== Proteome of adult mouse spinal cord neural stem cell cultures [1-288 of 4909] ==

Neural stem cells were isolated from the spinal cord of adult PDGFRα-H2B-GFP mice, whose oligodendrocyte-lineage cells carry a nuclear GFP. They were grown as neurospheres with EGF and bFGF, or plated without growth factors so they could differentiate into astrocytes and oligodendrocyte precursor cells. This page pools all culture conditions in the study, which also included cells with the Hippo pathway effector YAP1 knocked out or activated.

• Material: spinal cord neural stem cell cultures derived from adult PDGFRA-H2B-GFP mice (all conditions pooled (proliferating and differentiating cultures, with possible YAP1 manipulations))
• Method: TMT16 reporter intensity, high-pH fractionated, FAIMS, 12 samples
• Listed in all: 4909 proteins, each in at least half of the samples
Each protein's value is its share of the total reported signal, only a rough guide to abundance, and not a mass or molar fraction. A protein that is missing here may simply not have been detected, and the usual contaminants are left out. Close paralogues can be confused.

1. Ckb Creatine kinase B-type [Q04447] | 0.76%
2. H1-3 Histone H1.3 [P43277] | 0.62%
3. Vim Vimentin [P20152] | 0.61%
4. Hspa8 Heat shock cognate 71 kDa protein [P63017] | 0.59%
5. H4c1 Histone H4 [P62806] | 0.57%
6. Actg1 Actin, cytoplasmic 2 [P63260] | 0.5%
7. H2bc9/H2bc4/H2bc7 Histone H2B type 1-H [Q64478] | 0.48%
8. Tubb4b Tubulin beta-4B chain [P68372] | 0.47%
9. Dync1h1 Cytoplasmic dynein 1 heavy chain 1 [Q9JHU4] | 0.45%
10. Hnrnpu Heterogeneous nuclear ribonucleoprotein U [Q8VEK3] | 0.43%
11. Eef1a1 Elongation factor 1-alpha 1 [P10126] | 0.42%
12. Hsp90ab1 Heat shock protein HSP 90-beta [P11499] | 0.41%
13. Tuba1a/Tuba3a Tubulin alpha-1A chain [P68369] | 0.4%
14. Eef2 Elongation factor 2 [P58252] | 0.36%
15. Lmnb1 Lamin-B1 [P14733] | 0.35%
16. Hist1h2af Histone H2A type 1-F [Q8CGP5] | 0.33%
17. Atp5f1a ATP synthase F(1) complex subunit alpha, mitochondrial [Q03265] | 0.33%
18. Slc25a5 ADP/ATP translocase 2 [P51881] | 0.33%
19. Aco2 Aconitate hydratase, mitochondrial [Q99KI0] | 0.33%
20. Ncl Nucleolin [P09405] | 0.33%
21. Rrbp1 Ribosome-binding protein 1 [Q99PL5] | 0.31%
22. Ppia Peptidyl-prolyl cis-trans isomerase A [P17742] | 0.3%
23. Tkt Transketolase [P40142] | 0.29%
24. Atp5f1b ATP synthase F(1) complex catalytic subunit beta, mitochondrial [P56480] | 0.28%
25. Uba1 Ubiquitin-like modifier-activating enzyme 1 [Q02053] | 0.28%
26. Pkm Pyruvate kinase PKM [P52480] | 0.27%
27. Eno1 Alpha-enolase [P17182] | 0.27%
28. Hnrnpa2b1 Heterogeneous nuclear ribonucleoproteins A2/B1 [O88569] | 0.26%
29. Vcp Transitional endoplasmic reticulum ATPase [Q01853] | 0.26%
30. Cltc Clathrin heavy chain 1 [Q68FD5] | 0.26%
31. H1-5 Histone H1.5 [P43276] | 0.26%
32. Eif4a1 Eukaryotic initiation factor 4A-I [P60843] | 0.26%
33. Ywhae 14-3-3 protein epsilon [P62259] | 0.25%
34. Calr Calreticulin [P14211] | 0.25%
35. Sptan1 Spectrin alpha chain, non-erythrocytic 1 [P16546] | 0.24%
36. Hsp90b1 Endoplasmin [P08113] | 0.24%
37. Dpysl2 Dihydropyrimidinase-related protein 2 [O08553] | 0.24%
38. Hspa5 Endoplasmic reticulum chaperone BiP [P20029] | 0.24%
39. Myh9 Myosin-9 [Q8VDD5] | 0.24%
40. Hspa9 Stress-70 protein, mitochondrial [P38647] | 0.24%
41. Cfl1 Cofilin-1 [P18760] | 0.24%
42. Hspd1 60 kDa heat shock protein, mitochondrial [P63038] | 0.23%
43. Npm1 Nucleophosmin [Q61937] | 0.23%
44. Sptbn1 Spectrin beta chain, non-erythrocytic 1 [Q62261] | 0.23%
45. Ddx5 Probable ATP-dependent RNA helicase DDX5 [Q61656] | 0.23%
46. Dpysl3 Dihydropyrimidinase-related protein 3 [Q62188] | 0.23%
47. Pdia3 Protein disulfide-isomerase A3 [P27773] | 0.23%
48. Fasn Fatty acid synthase [P19096] | 0.23%
49. Rpl4 Large ribosomal subunit protein uL4 [Q9D8E6] | 0.23%
50. Map2 Microtubule-associated protein 2 [P20357] | 0.22%
51. Gapdh Glyceraldehyde-3-phosphate dehydrogenase [P16858] | 0.22%
52. Top2b DNA topoisomerase 2-beta [Q64511] | 0.21%
53. Prdx1 Peroxiredoxin-1 [P35700] | 0.21%
54. Aldoc Fructose-bisphosphate aldolase C [P05063] | 0.21%
55. Ppib Peptidyl-prolyl cis-trans isomerase B [P24369] | 0.21%
56. Pgk1 Phosphoglycerate kinase 1 [P09411] | 0.21%
57. Hnrnpk Heterogeneous nuclear ribonucleoprotein K [P61979] | 0.2%
58. Hnrnpa3 Heterogeneous nuclear ribonucleoprotein A3 [Q8BG05] | 0.2%
59. Rpl3 Large ribosomal subunit protein uL3 [P27659] | 0.2%
60. Matr3 Matrin-3 [Q8K310] | 0.2%
61. H3c1 Histone H3.1 [P68433] | 0.2%
62. Pabpc1 Polyadenylate-binding protein 1 [P29341] | 0.2%
63. Msn Moesin [P26041] | 0.2%
64. Prpf8 Pre-mRNA-processing-splicing factor 8 [Q99PV0] | 0.19%
65. Gpi Glucose-6-phosphate isomerase [P06745] | 0.19%
66. Stip1 Stress-induced-phosphoprotein 1 [Q60864] | 0.19%
67. Immt MICOS complex subunit Mic60 [Q8CAQ8] | 0.18%
68. Hnrnpm Heterogeneous nuclear ribonucleoprotein M [Q9D0E1] | 0.18%
69. Rps3a Small ribosomal subunit protein eS1 [P97351] | 0.18%
70. Cct5 T-complex protein 1 subunit epsilon [P80316] | 0.18%
71. Rpl10a Large ribosomal subunit protein uL1 [P53026] | 0.18%
72. Rpl6 Large ribosomal subunit protein eL6 [P47911] | 0.18%
73. Glud1 Glutamate dehydrogenase 1, mitochondrial [P26443] | 0.17%
74. Mdh2 Malate dehydrogenase, mitochondrial [P08249] | 0.17%
75. Hmgb2 High mobility group protein B2 [P30681] | 0.17%
76. Pgam1 Phosphoglycerate mutase 1 [Q9DBJ1] | 0.17%
77. Hnrnpa1 Heterogeneous nuclear ribonucleoprotein A1 [P49312] | 0.17%
78. Flna Filamin-A [Q8BTM8] | 0.16%
79. Canx Calnexin [P35564] | 0.16%
80. Rps27a/Ubb/Ubc Ubiquitin-ribosomal protein eS31 fusion protein [P62983] | 0.16%
81. Cct7 T-complex protein 1 subunit eta [P80313] | 0.16%
82. Top1 DNA topoisomerase 1 [Q04750] | 0.16%
83. Hadha Trifunctional enzyme subunit alpha, mitochondrial [Q8BMS1] | 0.16%
84. Hmgb1 High mobility group protein B1 [P63158] | 0.16%
85. Atp2a2 Sarcoplasmic/endoplasmic reticulum calcium ATPase 2 [O55143] | 0.16%
86. Hnrnpd Heterogeneous nuclear ribonucleoprotein D0 [Q60668] | 0.16%
87. Rack1 Small ribosomal subunit protein RACK1 [P68040] | 0.16%
88. Fabp7 Fatty acid-binding protein, brain [P51880] | 0.15%
89. Numa1 Nuclear mitotic apparatus protein 1 [E9Q7G0] | 0.15%
90. Rpn1 Dolichyl-diphosphooligosaccharide--protein glycosyltransferase subunit 1 [Q91YQ5] | 0.15%
91. Pygb Glycogen phosphorylase, brain form [Q8CI94] | 0.15%
92. Eprs1 Bifunctional glutamate/proline--tRNA ligase [Q8CGC7] | 0.15%
93. Hspa4 Heat shock 70 kDa protein 4 [Q61316] | 0.15%
94. Rps2 Small ribosomal subunit protein uS5 [P25444] | 0.14%
95. Pdia4 Protein disulfide-isomerase A4 [P08003] | 0.14%
96. Hnrnpc Heterogeneous nuclear ribonucleoproteins C1/C2 [Q9Z204] | 0.14%
97. Snrnp200 U5 small nuclear ribonucleoprotein 200 kDa helicase [Q6P4T2] | 0.14%
98. Rps13 Small ribosomal subunit protein uS15 [P62301] | 0.14%
99. Ddx3x/D1Pas1 ATP-dependent RNA helicase DDX3X [Q62167] | 0.14%
100. Cat Catalase [P24270] | 0.14%
101. Sdhb Succinate dehydrogenase [ubiquinone] iron-sulfur subunit, mitochondrial [Q9CQA3] | 0.14%
102. Mdh1 Malate dehydrogenase, cytoplasmic [P14152] | 0.14%
103. Tpr Nucleoprotein TPR [F6ZDS4] | 0.14%
104. Rbmxl1 RNA binding motif protein, X-linked-like-1 [Q91VM5] | 0.14%
105. Gstm1 Glutathione S-transferase Mu 1 [P10649] | 0.14%
106. Myh10 Myosin-10 [Q61879] | 0.13%
107. Actn4 Alpha-actinin-4 [P57780] | 0.13%
108. Trim28 Transcription intermediary factor 1-beta [Q62318] | 0.13%
109. P4hb Protein disulfide-isomerase [P09103] | 0.13%
110. Dhx9 ATP-dependent RNA helicase A [O70133] | 0.13%
111. Idh1 Isocitrate dehydrogenase [NADP] cytoplasmic [O88844] | 0.13%
112. Eif5a Eukaryotic translation initiation factor 5A-1 [P63242] | 0.13%
113. Hnrnpl Heterogeneous nuclear ribonucleoprotein L [Q8R081] | 0.13%
114. Npepps Puromycin-sensitive aminopeptidase [Q11011] | 0.13%
115. Hsd17b4 Peroxisomal multifunctional enzyme type 2 [P51660] | 0.13%
116. H1-2 Histone H1.2 [P15864] | 0.13%
117. Vdac2 Non-selective voltage-gated ion channel VDAC2 [Q60930] | 0.13%
118. Parp1 Poly [ADP-ribose] polymerase 1 [P11103] | 0.13%
119. Thrap3 Thyroid hormone receptor-associated protein 3 [Q569Z6] | 0.13%
120. Tln1 Talin-1 [P26039] | 0.13%
121. Smc3 Structural maintenance of chromosomes protein 3 [Q9CW03] | 0.13%
122. Rpl7a Large ribosomal subunit protein eL8 [P12970] | 0.12%
123. Rps3 Small ribosomal subunit protein uS3 [P62908] | 0.12%
124. Myef2 Myelin expression factor 2 [Q8C854] | 0.12%
125. Cand1 Cullin-associated NEDD8-dissociated protein 1 [Q6ZQ38] | 0.12%
126. Hmgn2 Non-histone chromosomal protein HMG-17 [P09602] | 0.12%
127. Ddx39b Spliceosome RNA helicase Ddx39b [Q9Z1N5] | 0.12%
128. Syncrip Heterogeneous nuclear ribonucleoprotein Q [Q7TMK9] | 0.12%
129. Rpl7 Large ribosomal subunit protein uL30 [P14148] | 0.12%
130. Macf1 Microtubule-actin cross-linking factor 1, isoforms 1/2/3/4 [Q9QXZ0] | 0.12%
131. Hk1 Hexokinase-1 [P17710] | 0.12%
132. Serpinh1 Serpin H1 [P19324] | 0.12%
133. Rps4x Small ribosomal subunit protein eS4 [P62702] | 0.12%
134. Rps11 Small ribosomal subunit protein uS17 [P62281] | 0.12%
135. Hsp90aa1 Heat shock protein HSP 90-alpha [P07901] | 0.12%
136. Supt16h FACT complex subunit SPT16 [Q920B9] | 0.12%
137. Cct8 T-complex protein 1 subunit theta [P42932] | 0.12%
138. Macroh2a2 Core histone macro-H2A.2 [Q8CCK0] | 0.12%
139. Dbi Acyl-CoA-binding protein [P31786] | 0.12%
140. Sfpq Splicing factor, proline- and glutamine-rich [Q8VIJ6] | 0.12%
141. Acly ATP-citrate synthase [Q91V92] | 0.12%
142. Rpl5 Large ribosomal subunit protein uL18 [P47962] | 0.12%
143. Chd4 Chromodomain-helicase-DNA-binding protein 4 [Q6PDQ2] | 0.12%
144. Nono Non-POU domain-containing octamer-binding protein [Q99K48] | 0.12%
145. Snd1 Staphylococcal nuclease domain-containing protein 1 [Q78PY7] | 0.12%
146. St13 Hsc70-interacting protein [Q99L47] | 0.11%
147. Dnm1l Dynamin-1-like protein [Q8K1M6] | 0.11%
148. Acat1 Acetyl-CoA acetyltransferase, mitochondrial [Q8QZT1] | 0.11%
149. Got2 Aspartate aminotransferase, mitochondrial [P05202] | 0.11%
150. Kpnb1 Importin subunit beta-1 [P70168] | 0.11%
151. Eif4g1 Eukaryotic translation initiation factor 4 gamma 1 [Q6NZJ6] | 0.11%
152. Pgm1 Phosphoglucomutase-1 [Q9D0F9] | 0.11%
153. Cct2 T-complex protein 1 subunit beta [P80314] | 0.11%
154. Cct3 T-complex protein 1 subunit gamma [P80318] | 0.11%
155. Macroh2a1 Core histone macro-H2A.1 [Q9QZQ8] | 0.11%
156. Ldha L-lactate dehydrogenase A chain [P06151] | 0.11%
157. Dhx15 ATP-dependent RNA helicase DHX15 [O35286] | 0.11%
158. Xpo1 Exportin-1 [Q6P5F9] | 0.11%
159. Atp5pd ATP synthase peripheral stalk subunit d, mitochondrial [Q9DCX2] | 0.11%
160. Lrp1 Prolow-density lipoprotein receptor-related protein 1 [Q91ZX7] | 0.11%
161. Map4 Microtubule-associated protein 4 [P27546] | 0.11%
162. Eif3a Eukaryotic translation initiation factor 3 subunit A [P23116] | 0.11%
163. Taldo1 Transaldolase [Q93092] | 0.11%
164. Prdx6 Peroxiredoxin-6 [O08709] | 0.11%
165. Hnrnpa0 Heterogeneous nuclear ribonucleoprotein A0 [Q9CX86] | 0.11%
166. Psip1 PC4 and SFRS1-interacting protein [Q99JF8] | 0.11%
167. Khsrp Far upstream element-binding protein 2 [Q3U0V1] | 0.11%
168. Kif5b Kinesin-1 heavy chain [Q61768] | 0.11%
169. Cse1l Exportin-2 [Q9ERK4] | 0.11%
170. Ap2b1 AP-2 complex subunit beta [Q9DBG3] | 0.11%
171. Ssb Lupus La protein homolog [P32067] | 0.11%
172. Sae1 SUMO-activating enzyme subunit 1 [Q9R1T2] | 0.11%
173. Prdx2 Peroxiredoxin-2 [Q61171] | 0.11%
174. Ddb1 DNA damage-binding protein 1 [Q3U1J4] | 0.11%
175. Hp1bp3 Heterochromatin protein 1-binding protein 3 [Q3TEA8] | 0.11%
176. Tomm70 Mitochondrial import receptor subunit TOM70 [Q9CZW5] | 0.1%
177. Coro1c Coronin-1C [Q9WUM4] | 0.1%
178. Mybbp1a Myb-binding protein 1A [Q7TPV4] | 0.1%
179. Rps7 Small ribosomal subunit protein eS7 [P62082] | 0.1%
180. Cnp 2',3'-cyclic-nucleotide 3'-phosphodiesterase [P16330] | 0.1%
181. Nme1 Nucleoside diphosphate kinase A [P15532] | 0.1%
182. Rps6 Small ribosomal subunit protein eS6 [P62754] | 0.1%
183. Ddx21 Nucleolar RNA helicase 2 [Q9JIK5] | 0.1%
184. Safb Scaffold attachment factor B1 [D3YXK2] | 0.1%
185. Tpm3-rs7 Tropomyosin 3, related sequence 7 [D3Z2H9] | 0.1%
186. Hyou1 Hypoxia up-regulated protein 1 [Q9JKR6] | 0.099%
187. Ndufs1 NADH-ubiquinone oxidoreductase 75 kDa subunit, mitochondrial [Q91VD9] | 0.099%
188. Hnrnpdl Heterogeneous nuclear ribonucleoprotein D-like [Q9Z130] | 0.099%
189. Gstp1/Gstp2 Glutathione S-transferase P 1 [P19157] | 0.099%
190. Rpl13 Large ribosomal subunit protein eL13 [P47963] | 0.098%
191. Vdac1 Non-selective voltage-gated ion channel VDAC1 [Q60932] | 0.097%
192. Ddx1 ATP-dependent RNA helicase DDX1 [Q91VR5] | 0.096%
193. Ccar2 Cell cycle and apoptosis regulator protein 2 [Q8VDP4] | 0.096%
194. Eef1g Elongation factor 1-gamma [Q9D8N0] | 0.096%
195. Ilf2 Interleukin enhancer-binding factor 2 [Q9CXY6] | 0.096%
196. Copa Coatomer subunit alpha [Q8CIE6] | 0.096%
197. Smc1a Structural maintenance of chromosomes protein 1A [Q9CU62] | 0.095%
198. Cct6a T-complex protein 1 subunit zeta [P80317] | 0.095%
199. Phb2 Prohibitin-2 [O35129] | 0.095%
200. Psmd1 26S proteasome non-ATPase regulatory subunit 1 [Q3TXS7] | 0.095%
201. H1-1 Histone H1.1 [P43275] | 0.095%
202. Lta4h Leukotriene A-4 hydrolase [P24527] | 0.094%
203. Aldoa Fructose-bisphosphate aldolase A [P05064] | 0.094%
204. Hsd17b12 Very-long-chain 3-oxoacyl-CoA reductase [O70503] | 0.094%
205. Eftud2 116 kDa U5 small nuclear ribonucleoprotein component [O08810] | 0.093%
206. Snrpa U1 small nuclear ribonucleoprotein A [Q62189] | 0.093%
207. Vdac3 Non-selective voltage-gated ion channel VDAC3 [Q60931] | 0.093%
208. Ppp2r1a Serine/threonine-protein phosphatase 2A 65 kDa regulatory subunit A alpha isoform [Q76MZ3] | 0.093%
209. Psat1 Phosphoserine aminotransferase [Q99K85] | 0.092%
210. Slc25a11 Mitochondrial 2-oxoglutarate/malate carrier protein [Q9CR62] | 0.092%
211. Usp14 Ubiquitin carboxyl-terminal hydrolase 14 [Q9JMA1] | 0.092%
212. Slc25a3 Solute carrier family 25 member 3 [Q8VEM8] | 0.092%
213. Rps16 Small ribosomal subunit protein uS9 [P14131] | 0.091%
214. Sf3a1 Splicing factor 3A subunit 1 [Q8K4Z5] | 0.091%
215. Fubp3 Far upstream element (FUSE) binding protein 3 [Q3TIX6] | 0.091%
216. Psmd2 26S proteasome non-ATPase regulatory subunit 2 [Q8VDM4] | 0.091%
217. Mthfd1 C-1-tetrahydrofolate synthase, cytoplasmic [Q922D8] | 0.091%
218. Vcl Vinculin [Q64727] | 0.091%
219. Fkbp4 Peptidyl-prolyl cis-trans isomerase FKBP4 [P30416] | 0.09%
220. Hnrnpab Heterogeneous nuclear ribonucleoprotein A/B [Q99020] | 0.09%
221. Myo5a Unconventional myosin-Va [Q99104] | 0.09%
222. Ran/Rasl2-9 GTP-binding nuclear protein Ran [P62827] | 0.089%
223. Rhoa Transforming protein RhoA [Q9QUI0] | 0.089%
224. Rps18 Small ribosomal subunit protein uS13 [P62270] | 0.089%
225. Rcc2 Protein RCC2 [Q8BK67] | 0.089%
226. Srrt Serrate RNA effector molecule homolog [Q99MR6] | 0.089%
227. Sf3b3 Splicing factor 3B subunit 3 [Q921M3] | 0.089%
228. Atp1a2 Sodium/potassium-transporting ATPase subunit alpha-2 [Q6PIE5] | 0.089%
229. Pds5b Sister chromatid cohesion protein PDS5 homolog B [Q4VA53] | 0.088%
230. Tcp1 T-complex protein 1 subunit alpha [P11983] | 0.087%
231. Rpl24 Large ribosomal subunit protein eL24 [Q8BP67] | 0.086%
232. Nap1l4 Nucleosome assembly protein 1-like 4 [Q78ZA7] | 0.086%
233. Hadhb Trifunctional enzyme subunit beta, mitochondrial [Q99JY0] | 0.086%
234. Tufm Elongation factor Tu, mitochondrial [Q8BFR5] | 0.086%
235. Pdlim5 PDZ and LIM domain protein 5 [Q8CI51] | 0.085%
236. Sf3b2 Splicing factor 3B subunit 2 [Q3UJB0] | 0.085%
237. Pcbp2 Poly(rC)-binding protein 2 [Q61990] | 0.085%
238. Acadvl Very long-chain specific acyl-CoA dehydrogenase, mitochondrial [P50544] | 0.084%
239. Smarca5 SWI/SNF-related matrix-associated actin-dependent regulator of chromatin subfamily A member 5 [Q91ZW3] | 0.083%
240. Rpl29 Large ribosomal subunit protein eL29 [P47915] | 0.083%
241. Eif3c Eukaryotic translation initiation factor 3 subunit C [Q8R1B4] | 0.083%
242. Aars1 Alanine--tRNA ligase, cytoplasmic [Q8BGQ7] | 0.083%
243. Rps19 Small ribosomal subunit protein eS19 [Q9CZX8] | 0.082%
244. Gars1 Glycine--tRNA ligase [Q9CZD3] | 0.082%
245. Rpl13a Large ribosomal subunit protein uL13 [P19253] | 0.082%
246. Hnrnpul2 Heterogeneous nuclear ribonucleoprotein U-like protein 2 [Q00PI9] | 0.081%
247. Rps9 Small ribosomal subunit protein uS4 [Q6ZWN5] | 0.081%
248. Rps10 Small ribosomal subunit protein eS10 [P63325] | 0.081%
249. Abce1 ATP-binding cassette sub-family E member 1 [P61222] | 0.081%
250. Uqcrc1 Cytochrome b-c1 complex subunit 1, mitochondrial [Q9CZ13] | 0.08%
251. Gfap Glial fibrillary acidic protein [P03995] | 0.08%
252. Ktn1 Kinectin [Q61595] | 0.08%
253. Vps35 Vacuolar protein sorting-associated protein 35 [Q9EQH3] | 0.08%
254. Rpl15 Large ribosomal subunit protein eL15 [Q9CZM2] | 0.08%
255. Cbx3 Chromobox protein homolog 3 [P23198] | 0.08%
256. Rplp0 Large ribosomal subunit protein uL10 [P14869] | 0.079%
257. Fscn1 Fascin [Q61553] | 0.079%
258. Ywhaz 14-3-3 protein zeta/delta [P63101] | 0.079%
259. Rars1 Arginine--tRNA ligase, cytoplasmic [Q9D0I9] | 0.079%
260. Gcn1 Stalled ribosome sensor GCN1 [E9PVA8] | 0.079%
261. Srsf6 Serine/arginine-rich splicing factor 6 [Q3TWW8] | 0.079%
262. Ube2l3 Ubiquitin-conjugating enzyme E2 L3 [P68037] | 0.079%
263. Raly RNA-binding protein Raly [Q64012] | 0.078%
264. H1-4 Histone H1.4 [P43274] | 0.078%
265. Scp2 Sterol carrier protein 2 [P32020] | 0.077%
266. Mapre1 Microtubule-associated protein RP/EB family member 1 [Q61166] | 0.077%
267. Idh2 Isocitrate dehydrogenase [NADP], mitochondrial [P54071] | 0.077%
268. Arhgdia Rho GDP-dissociation inhibitor 1 [Q99PT1] | 0.077%
269. Lrpprc Leucine-rich PPR motif-containing protein, mitochondrial [Q6PB66] | 0.077%
270. Gdi2 Rab GDP dissociation inhibitor beta [Q61598] | 0.077%
271. Serbp1 SERPINE1 mRNA-binding protein 1 [Q9CY58] | 0.076%
272. Hnrnpr Heterogeneous nuclear ribonucleoprotein Q [Q8VHM5] | 0.076%
273. Psmd3 26S proteasome non-ATPase regulatory subunit 3 [P14685] | 0.075%
274. Rpl10/Rpl10l Large ribosomal subunit protein uL16 [Q6ZWV3] | 0.075%
275. Tpi1 Triosephosphate isomerase [P17751] | 0.075%
276. Csde1 Cold shock domain-containing protein E1 [Q91W50] | 0.075%
277. Prpf19 Pre-mRNA-processing factor 19 [Q99KP6] | 0.075%
278. Cttn Src substrate cortactin [Q60598] | 0.074%
279. Uba2 SUMO-activating enzyme subunit 2 [Q9Z1F9] | 0.074%
280. G6pdx Glucose-6-phosphate 1-dehydrogenase X [Q00612] | 0.074%
281. Rad23b UV excision repair protein RAD23 homolog B [P54728] | 0.074%
282. Caprin1 Caprin-1 [Q60865] | 0.074%
283. Rab2a Ras-related protein Rab-2A [P53994] | 0.074%
284. Ldhb L-lactate dehydrogenase B chain [P16125] | 0.074%
285. Eif3d Eukaryotic translation initiation factor 3 subunit D [O70194] | 0.074%
286. Upf1 Regulator of nonsense transcripts 1 [Q9EPU0] | 0.074%
287. Eif3g Eukaryotic translation initiation factor 3 subunit G [Q9Z1D1] | 0.073%
288. Ddx46 Probable ATP-dependent RNA helicase DDX46 [Q569Z5] | 0.073%

Creatine kinase B, vimentin, histones and cytoskeletal proteins lead the list, alongside the collapsin response mediator proteins DPYSL2 and DPYSL3 and MAP2. This fits immature neural and glial progenitor cultures. Because proliferating and differentiating cultures are pooled, the ranking is an average over distinct cell states.